## Tmem150a, Transmembrane protein 150A in Mus musculus

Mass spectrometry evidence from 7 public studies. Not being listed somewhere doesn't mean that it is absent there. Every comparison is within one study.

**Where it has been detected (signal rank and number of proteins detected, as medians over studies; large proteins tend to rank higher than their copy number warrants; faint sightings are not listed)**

• liver; rank 4000 of 6400 (5 studies, 610 to 5200)

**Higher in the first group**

• kidney of male mice; methionine-deprived diet vs control diet, both after ischemia-reperfusion injury: 1.6× (n=3)

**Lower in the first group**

• kidney of male mice; ischemia-reperfusion injury vs sham, both on control diet: 1.6× (n=3)
• liver of mice; liver-specific Lonp1 knockout vs wild type: 1.9× (n=3)
• liver of adult male CD2F1 mice; C26 tumour-bearing cachexia vs PBS control, both vehicle-treated: 1.6× (n=4)